Gallus gallus P20763 (Ig lambda chain C region)

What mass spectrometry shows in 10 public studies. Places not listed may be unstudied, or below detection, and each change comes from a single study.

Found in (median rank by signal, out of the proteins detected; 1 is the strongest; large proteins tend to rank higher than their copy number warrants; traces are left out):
• blood serum: no. 4 of 29 (1 study)
• blood plasma: no. 17 of 410 (2 studies, 9 to 25)
• midbrain: no. 74 of 5800 (1 study)
• egg yolk: no. 9 of 58 (1 study)
• egg vitelline membrane: no. 30 of 120 (1 study)
• breast muscle: no. 180 of 1300 (1 study)
• DT40 cells: no. 590 of 4100 (1 study)

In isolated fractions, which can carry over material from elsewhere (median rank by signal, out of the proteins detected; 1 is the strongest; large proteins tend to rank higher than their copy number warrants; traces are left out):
• egg yolk, extracellular vesicles: no. 14 of 490 (1 study)
• wastewater, soluble fraction (Homo sapiens with Sus scrofa with Gallus gallus with Bos taurus with Rattus norvegicus with Mus musculus): no. 180 of 620 (1 study)
• DT40 cells, chromatin: no. 1100 of 4200 (1 study)

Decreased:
• severe necrotic enteritis vs control, in blood plasma of broiler chickens: 1.6-fold (n=9)